Structural maintenance of chromosomes protein (SMC1), Drosophila melanogaster

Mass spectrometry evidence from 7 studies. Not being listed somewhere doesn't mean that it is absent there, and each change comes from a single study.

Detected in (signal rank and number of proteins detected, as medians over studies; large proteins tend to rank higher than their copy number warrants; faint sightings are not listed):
S2R+ cells [rank 1200 of 4200 (1 study)]
head [rank 3500 of 5800 (2 studies, 3100 to 4000)]
larva [rank 3400 of 5000 (1 study)]
prepupa [rank 4100 of 6900 (1 study)]

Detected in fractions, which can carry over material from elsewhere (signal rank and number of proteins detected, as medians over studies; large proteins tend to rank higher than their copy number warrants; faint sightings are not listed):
Kc167 cells, nucleus [rank 440 of 3600 (1 study)]
embryo, nucleus [rank 890 of 3600 (1 study)]

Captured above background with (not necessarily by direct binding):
nuclear extracts of Drosophila S2 cells | hangover-GFP anti-GFP IP vs untagged control anti-GFP IP | 9× (n=3)